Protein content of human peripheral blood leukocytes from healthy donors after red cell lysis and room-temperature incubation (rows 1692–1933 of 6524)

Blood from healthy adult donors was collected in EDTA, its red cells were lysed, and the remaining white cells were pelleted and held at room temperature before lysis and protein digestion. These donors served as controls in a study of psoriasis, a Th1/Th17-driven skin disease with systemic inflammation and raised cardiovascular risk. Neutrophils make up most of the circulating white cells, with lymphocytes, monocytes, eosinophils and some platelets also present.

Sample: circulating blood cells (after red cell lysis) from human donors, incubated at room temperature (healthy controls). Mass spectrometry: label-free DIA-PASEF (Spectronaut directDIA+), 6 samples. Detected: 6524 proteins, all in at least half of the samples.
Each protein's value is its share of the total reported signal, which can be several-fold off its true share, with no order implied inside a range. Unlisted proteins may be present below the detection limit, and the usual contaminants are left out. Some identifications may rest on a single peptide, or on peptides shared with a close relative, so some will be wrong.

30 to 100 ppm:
- ABRAXAS2 (BRISC complex subunit Abraxas 2) [Q15018]
- ACOT9 (Acyl-coenzyme A thioesterase 9, mitochondrial) [Q9Y305]
- ACP2 (Lysosomal acid phosphatase) [P11117]
- ACTR10 (Actin-related protein 10) [Q9NZ32]
- ACYP1 (Acylphosphatase-1) [P07311]
- ADAM8 (Disintegrin and metalloproteinase domain-containing protein 8) [P78325]
- ADD2 (Beta-adducin) [P35612]
- ADPRS (ADP-ribosylhydrolase ARH3) [Q9NX46]
- ADRM1 (Proteasomal ubiquitin receptor ADRM1) [Q16186]
- AGA (N(4)-(beta-N-acetylglucosaminyl)-L-asparaginase) [P20933]
- AGPAT2 (1-acyl-sn-glycerol-3-phosphate acyltransferase beta) [O15120]
- AHCYL2 (Adenosylhomocysteinase 3) [Q96HN2]
- AIMP1 (Aminoacyl tRNA synthase complex-interacting multifunctional protein 1) [Q12904]
- ALOX12 (Polyunsaturated fatty acid lipoxygenase ALOX12) [P18054]
- ANKRD13A (Ankyrin repeat domain-containing protein 13A) [Q8IZ07]
- ANO10 (Anoctamin-10) [Q9NW15]
- AP3B1 (AP-3 complex subunit beta-1) [O00203]
- ARFGEF1 (Brefeldin A-inhibited guanine nucleotide-exchange protein 1) [Q9Y6D6]
- ARPP19 (cAMP-regulated phosphoprotein 19) [P56211]
- ASRGL1 (Isoaspartyl peptidase/L-asparaginase) [Q7L266]
- ATP11B (Phospholipid-transporting ATPase IF) [Q9Y2G3]
- ATP6AP2 (ATPase H+ transporting accessory protein 2) [A0A1B0GTB0]
- BCAT2 (Branched-chain-amino-acid aminotransferase, mitochondrial) [O15382]
- BCLAF1 (Bcl-2-associated transcription factor 1) [Q9NYF8]
- BORCS6 (BLOC-1-related complex subunit 6) [Q96GS4]
- BTN2A1 (Butyrophilin subfamily 2 member A1) [Q7KYR7]
- C5AR1 (C5a anaphylatoxin chemotactic receptor 1) [P21730]
- CAMK1 (Calcium/calmodulin-dependent protein kinase type 1) [Q14012]
- CASP8 (Caspase-8) [Q14790]
- CCDC93 (Coiled-coil domain-containing protein 93) [Q567U6]
- CD101 (Immunoglobulin superfamily member 2) [Q93033]
- CD37 (Leukocyte antigen CD37) [P11049]
- CD58 (Lymphocyte function-associated antigen 3) [P19256]
- CD93 (Complement component C1q receptor) [Q9NPY3]
- CHCHD3 (MICOS complex subunit MIC19) [Q9NX63]
- CHD4 (Chromodomain-helicase-DNA-binding protein 4) [Q14839]
- CHMP2A (Charged multivesicular body protein 2a) [O43633]
- CKAP5 (Cytoskeleton-associated protein 5) [Q14008]
- CKLF (Chemokine-like factor) [Q9UBR5]
- COMMD4 (COMM domain-containing protein 4) [Q9H0A8]
- COPS7B (COP9 signalosome complex subunit 7b) [Q9H9Q2]
- COPZ1 (Coatomer subunit zeta-1) [P61923]
- CPSF7 (Cleavage and polyadenylation specificity factor subunit 7) [Q8N684]
- CPT2 (Carnitine O-palmitoyltransferase 2, mitochondrial) [P23786]
- CRISPLD2 (Cysteine-rich secretory protein LCCL domain-containing 2) [Q9H0B8]
- CRYZ (Quinone oxidoreductase) [Q08257]
- CSNK2B (Casein kinase II subunit beta) [P67870]
- CTBP1 (C-terminal-binding protein 1) [Q13363]
- CTTN (Src substrate cortactin) [Q14247]
- CUL4B (Cullin-4B) [Q13620]
- CYBRD1 (Plasma membrane ascorbate-dependent reductase CYBRD1) [Q53TN4]
- DBN1 (Drebrin) [Q16643]
- DCK (Deoxycytidine kinase) [P27707]
- DDX46 (Probable ATP-dependent RNA helicase DDX46) [Q7L014]
- DENR (Density-regulated protein) [O43583]
- DHX16 (Pre-mRNA-splicing factor ATP-dependent RNA helicase DHX16) [O60231]
- DIAPH2 (Protein diaphanous homolog 2) [O60879]
- DLD (Dihydrolipoyl dehydrogenase, mitochondrial) [P09622]
- DNAJB11 (DnaJ homolog subfamily B member 11) [Q9UBS4]
- DOCK10 (Dedicator of cytokinesis protein 10) [Q96BY6]
- DRAP1 (Dr1-associated corepressor) [Q14919]
- DTYMK (Thymidylate kinase) [P23919]
- DYNC1I2 (Cytoplasmic dynein 1 intermediate chain 2) [Q13409]
- E7EVH7 (Kinesin light chain)
- ECI1 (Enoyl-CoA delta isomerase 1, mitochondrial) [P42126]
- EDC4 (Enhancer of mRNA-decapping protein 4) [Q6P2E9]
- EHD3 (EH domain-containing protein 3) [Q9NZN3]
- EIF2AK2 (Interferon-induced, double-stranded RNA-activated protein kinase) [P19525]
- EIF4G1 (Eukaryotic translation initiation factor 4 gamma 1) [E7EX73]
- ELMO2 (Engulfment and cell motility protein 2) [Q96JJ3]
- ELMOD2 (ELMO domain-containing protein 2) [Q8IZ81]
- EML3 (Echinoderm microtubule-associated protein-like 3) [Q32P44]
- ENOPH1 (Enolase-phosphatase E1) [Q9UHY7]
- ENPP4 (Bis(5'-adenosyl)-triphosphatase ENPP4) [Q9Y6X5]
- ERGIC1 (Endoplasmic reticulum-Golgi intermediate compartment protein 1) [Q969X5]
- ESRRB (Steroid hormone receptor ERR2) [O95718]
- F5 (Coagulation factor V) [P12259]
- FAM98B (Protein FAM98B) [Q52LJ0]
- FGL2 (Fibroleukin) [Q14314]
- FHIP2A (FHF complex subunit HOOK interacting protein 2A) [Q5W0V3]
- FHOD1 (FH1/FH2 domain-containing protein 1) [Q9Y613]
- FKBP4 (Peptidyl-prolyl cis-trans isomerase FKBP4) [Q02790]
- FKBP8 (peptidylprolyl isomerase) [M0R2K9]
- FSIP2 (Fibrous sheath-interacting protein 2) [Q5CZC0]
- FYN (Tyrosine-protein kinase Fyn) [P06241]
- FYTTD1 (UAP56-interacting factor) [Q96QD9]
- GAA (Lysosomal alpha-glucosidase) [P10253]
- GABARAPL2 (Gamma-aminobutyric acid receptor-associated protein-like 2) [P60520]
- GATD1 (Glutamine amidotransferase-like class 1 domain-containing protein 1) [Q8NB37]
- GCLC (Glutamate--cysteine ligase catalytic subunit) [P48506]
- GIMAP4 (GTPase IMAP family member 4) [Q9NUV9]
- GIT2 (ARF GTPase-activating protein GIT2) [Q14161]
- GLA (Alpha-galactosidase A) [P06280]
- GLRX3 (Glutaredoxin-3) [O76003]
- GMDS (GDP-mannose 4,6 dehydratase) [O60547]
- GMPS (GMP synthase [glutamine-hydrolyzing]) [P49915]
- GNLY (Granulysin) [P22749]
- GPAT3 (Glycerol-3-phosphate acyltransferase 3) [Q53EU6]
- GRIPAP1 (GRIP1-associated protein 1) [Q4V328]
- GRK3 (G protein-coupled receptor kinase 3) [P35626]
- GZMH (Granzyme H) [P20718]
- HIKESHI (Protein Hikeshi) [Q53FT3]
- HLA-DPB1 (HLA class II histocompatibility antigen, DP beta 1 chain) [P04440]
- HLA-DRA (HLA class II histocompatibility antigen, DR alpha chain) [P01903]
- HMGCL (Hydroxymethylglutaryl-CoA lyase, mitochondrial) [P35914]
- HPX (Hemopexin) [P02790]
- HSD17B11 (Estradiol 17-beta-dehydrogenase 11) [Q8NBQ5]
- HSP90AA4P (Putative heat shock protein HSP 90-alpha A4) [Q58FG1]
- HSP90AB4P (Putative heat shock protein HSP 90-beta 4) [Q58FF6]
- HSPH1 (Heat shock protein 105 kDa) [Q92598]
- HUWE1 (E3 ubiquitin-protein ligase HUWE1) [Q7Z6Z7]
- IARS2 (Isoleucine--tRNA ligase, mitochondrial) [Q9NSE4]
- ITPRIP (Inositol 1,4,5-trisphosphate receptor-interacting protein) [Q8IWB1]
- KBTBD4 (Kelch repeat and BTB domain-containing protein 4) [Q9NVX7]
- KYAT3 (Kynurenine--oxoglutarate transaminase 3) [Q6YP21]
- LAMA2 (Laminin subunit alpha-2) [P24043]
- LAMTOR2 (Ragulator complex protein LAMTOR2) [Q9Y2Q5]
- LCLAT1 (Lysocardiolipin acyltransferase 1) [Q6UWP7]
- LILRA3 (Leukocyte immunoglobulin-like receptor subfamily A member 3) [Q8N6C8]
- LPCAT3 (Lysophospholipid acyltransferase 5) [Q6P1A2]
- LRRC47 (Leucine-rich repeat-containing protein 47) [Q8N1G4]
- LRRK2 (Leucine-rich repeat serine/threonine-protein kinase 2) [Q5S007]
- LZTFL1 (Leucine zipper transcription factor-like protein 1) [Q9NQ48]
- MEFV (Pyrin) [O15553]
- MFSD10 (Major facilitator superfamily domain-containing protein 10) [Q14728]
- MGST1 (Microsomal glutathione S-transferase 1) [P10620]
- MTAP (S-methyl-5'-thioadenosine phosphorylase) [Q13126]
- MTDH (Protein LYRIC) [Q86UE4]
- MYCBP (c-Myc-binding protein) [Q99417]
- MYDGF (Myeloid-derived growth factor) [Q969H8]
- MYG1 (MYG1 exonuclease) [Q9HB07]
- NDUFA8 (NADH dehydrogenase [ubiquinone] 1 alpha subcomplex subunit 8) [P51970]
- NDUFB8 (NADH dehydrogenase [ubiquinone] 1 beta subcomplex subunit 8, mitochondrial) [O95169]
- NDUFS1 (NADH-ubiquinone oxidoreductase 75 kDa subunit, mitochondrial) [P28331]
- NDUFS7 (NADH dehydrogenase [ubiquinone] iron-sulfur protein 7, mitochondrial) [O75251]
- NHLRC2 (NHL repeat-containing protein 2) [Q8NBF2]
- NHP2 (H/ACA ribonucleoprotein complex subunit 2) [Q9NX24]
- NID1 (Nidogen-1) [P14543]
- NLRC3 (NLR family CARD domain-containing protein 3) [Q7RTR2]
- NLRX1 (NLR family member X1) [Q86UT6]
- NMT1 (Glycylpeptide N-tetradecanoyltransferase 1) [P30419]
- NRBF2 (Nuclear receptor-binding factor 2) [Q96F24]
- NRGN (Neurogranin) [Q92686]
- NUP54 (Nucleoporin p54) [Q7Z3B4]
- OGT (UDP-N-acetylglucosamine--peptide N-acetylglucosaminyltransferase 110 kDa subunit) [O15294]
- OTULINL (Inactive ubiquitin thioesterase OTULINL) [Q9NUU6]
- OXCT1 (Succinyl-CoA:3-ketoacid coenzyme A transferase 1, mitochondrial) [P55809]
- PAPSS1 (Bifunctional 3'-phosphoadenosine 5'-phosphosulfate synthase 1) [O43252]
- PAXX (Protein PAXX) [Q9BUH6]
- PBDC1 (Protein PBDC1) [Q9BVG4]
- PCYT2 (Ethanolamine-phosphate cytidylyltransferase) [Q99447]
- PECR (Peroxisomal trans-2-enoyl-CoA reductase) [Q9BY49]
- PEF1 (Peflin) [Q9UBV8]
- PFDN6 (Prefoldin subunit 6) [O15212]
- PGRMC2 (Membrane-associated progesterone receptor component 2) [O15173]
- PITPNB (Phosphatidylinositol transfer protein beta isoform) [P48739]
- PLD3 (5'-3' exonuclease PLD3) [Q8IV08]
- PPID (Peptidyl-prolyl cis-trans isomerase D) [Q08752]
- PPIP5K2 (Inositol hexakisphosphate and diphosphoinositol-pentakisphosphate kinase) [A0A8V8TMN4]
- PPME1 (Protein phosphatase methylesterase 1) [Q9Y570]
- PPP1CC (Serine/threonine-protein phosphatase PP1-gamma catalytic subunit) [P36873]
- PPP5C (Serine/threonine-protein phosphatase 5) [P53041]
- PRKAR2A (cAMP-dependent protein kinase type II-alpha regulatory subunit) [P13861]
- PRPF31 (U4/U6 small nuclear ribonucleoprotein Prp31) [Q8WWY3]
- PRPSAP2 (Phosphoribosyl pyrophosphate synthase-associated protein 2) [O60256]
- PRRC2C (Protein PRRC2C) [Q9Y520]
- PRSS57 (Serine protease 57) [Q6UWY2]
- PSMC4 (26S proteasome regulatory subunit 6B) [P43686]
- PSMC5 (26S proteasome regulatory subunit 8) [P62195]
- PSMD6 (26S proteasome non-ATPase regulatory subunit 6) [Q15008]
- PSTPIP2 (Proline-serine-threonine phosphatase-interacting protein 2) [Q9H939]
- QKI (KH domain-containing RNA-binding protein QKI) [Q96PU8]
- RAB33B (Ras-related protein Rab-33B) [Q9H082]
- RAB3GAP1 (Rab3 GTPase-activating protein catalytic subunit) [Q15042]
- RAB44 (Ras-related protein Rab-44) [Q7Z6P3]
- RAB9A (Ras-related protein Rab-9A) [P51151]
- RABL6 (Rab-like protein 6) [Q3YEC7]
- RANBP2 (E3 SUMO-protein ligase RanBP2) [P49792]
- RANBP3 (Ran-binding protein 3) [Q9H6Z4]
- RAVER1 (Ribonucleoprotein PTB-binding 1) [A0A087WZ13]
- RBFOX1 (RNA binding protein fox-1 homolog 1) [A0A286YEU2]
- RBX1 (E3 ubiquitin-protein ligase RBX1) [P62877]
- RDH11 (Retinol dehydrogenase 11) [Q8TC12]
- RGS14 (Regulator of G protein signaling 14) [H0Y8W3]
- RHEB (GTP-binding protein Rheb) [Q15382]
- RHOF (Rho-related GTP-binding protein RhoF) [Q9HBH0]
- RPL35 (Large ribosomal subunit protein uL29) [P42766]
- RPS4X (Small ribosomal subunit protein eS4, X isoform) [P62701]
- RPS4Y1 (Small ribosomal subunit protein eS4, Y isoform 1) [P22090]
- SCAMP2 (Secretory carrier-associated membrane protein 2) [O15127]
- SEPTIN1 (Septin-1) [Q8WYJ6]
- SF1 (Splicing factor 1) [A0A9L9PXR5]
- SF3A3 (Splicing factor 3A subunit 3) [Q12874]
- SF3B5 (Splicing factor 3B subunit 5) [Q9BWJ5]
- SGTA (Small glutamine-rich tetratricopeptide repeat-containing protein alpha) [O43765]
- SH3GLB2 (Endophilin-B2) [Q9NR46]
- SHMT2 (Serine hydroxymethyltransferase, mitochondrial) [P34897]
- SIGLEC5 (Sialic acid-binding Ig-like lectin 5) [O15389]
- SLC25A12 (Electrogenic aspartate/glutamate antiporter SLC25A12, mitochondrial) [O75746]
- SLC25A20 (Mitochondrial carnitine/acylcarnitine carrier protein) [O43772]
- SMAD2 (Mothers against decapentaplegic homolog 2) [Q15796]
- SNAPIN (SNARE-associated protein Snapin) [O95295]
- SNRNP40 (U5 small nuclear ribonucleoprotein 40 kDa protein) [Q96DI7]
- SNX12 (Sorting nexin-12) [Q9UMY4]
- SORD (Sorbitol dehydrogenase) [Q00796]
- SP100 (Nuclear autoantigen Sp-100) [P23497]
- SPG21 (Maspardin) [Q9NZD8]
- SRM (Spermidine synthase) [P19623]
- SRP14 (Signal recognition particle 14 kDa protein) [P37108]
- SRRT (Serrate RNA effector molecule homolog) [Q9BXP5]
- SSR4 (Translocon-associated protein subunit delta) [P51571]
- STXBP5 (Syntaxin-binding protein 5) [Q5T5C0]
- SULT1B1 (Sulfotransferase 1B1) [O43704]
- SUPT16H (FACT complex subunit SPT16) [Q9Y5B9]
- TAF15 (TATA-binding protein-associated factor 2N) [Q92804]
- TANGO2 (Transport and Golgi organization protein 2 homolog) [Q6ICL3]
- TBC1D13 (TBC1 domain family member 13) [Q9NVG8]
- TCERG1 (Transcription elongation regulator 1) [O14776]
- TCOF1 (Treacle protein) [Q13428]
- TFG (Protein TFG) [Q92734]
- TMEM154 (Transmembrane protein 154) [Q6P9G4]
- TMEM167A (Protein kish-A) [Q8TBQ9]
- TMEM258 (Dolichyl-diphosphooligosaccharide--protein glycosyltransferase subunit TMEM258) [P61165]
- TMEM33 (Transmembrane protein 33) [P57088]
- TOP1 (DNA topoisomerase 1) [P11387]
- TOR4A (Torsin-4A) [Q9NXH8]
- TRAPPC8 (Trafficking protein particle complex subunit 8) [Q9Y2L5]
- TRIM25 (E3 ubiquitin/ISG15 ligase TRIM25) [Q14258]
- TRIM28 (Transcription intermediary factor 1-beta) [Q13263]
- TRIR (Telomerase RNA component interacting RNase) [Q9BQ61]
- TSC22D3 (TSC22 domain family protein 3) [Q99576]
- TSPAN14 (Tetraspanin-14) [Q8NG11]
- TTLL12 (Tubulin--tyrosine ligase-like protein 12) [Q14166]
- TTR (Transthyretin) [P02766]
- UBTF (Nucleolar transcription factor 1) [P17480]
- UCHL5 (Ubiquitin carboxyl-terminal hydrolase isozyme L5) [Q9Y5K5]
- UFL1 (E3 UFM1-protein ligase 1) [O94874]
- UFM1 (Ubiquitin-fold modifier 1) [P61960]
- VMA21 (Vacuolar ATPase assembly integral membrane protein VMA21) [Q3ZAQ7]
- WNK1 (Serine/threonine-protein kinase WNK1) [Q9H4A3]
- YBX1 (Y-box-binding protein 1) [P67809]
- YTHDF2 (YTH domain-containing family protein 2) [Q9Y5A9]